# Gallus gallus GLUD2 (Glutamate dehydrogenase (NAD(P)(+)))

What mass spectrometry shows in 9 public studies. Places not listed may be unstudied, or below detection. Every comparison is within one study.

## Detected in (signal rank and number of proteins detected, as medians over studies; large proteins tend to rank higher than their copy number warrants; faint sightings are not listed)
  liver — #99 of 5300 (1 study)
  brain — #270 of 6300 (1 study)
  midbrain — #300 of 5800 (1 study)
  embryonic fibroblasts — #250 of 2300 (1 study)
  DT40 cells — #480 of 4100 (1 study)
  chondrogenic micromass culture — #590 of 5900 (1 study)
  breast muscle — #260 of 400 (1 study)

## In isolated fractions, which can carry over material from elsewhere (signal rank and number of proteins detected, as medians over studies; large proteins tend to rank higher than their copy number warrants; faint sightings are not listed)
  pectoralis major muscle, sarcoplasmic reticulum — #220 of 1700 (1 study)

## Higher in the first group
  chondrogenic micromass cultures from chicken embryonic limb bud chondroprogenitor cells; day 15 vs day 1 of chondrogenic culture: 4.1x (n=3)
  chondrogenic micromass cultures from chicken embryonic limb bud chondroprogenitor cells; day 6 vs day 1 of chondrogenic culture: 2.7x (n=3)

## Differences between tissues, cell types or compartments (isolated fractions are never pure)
  Gallus gallus embryo cells; migrasomes (trypsin) vs cell body: 2x higher (n=2)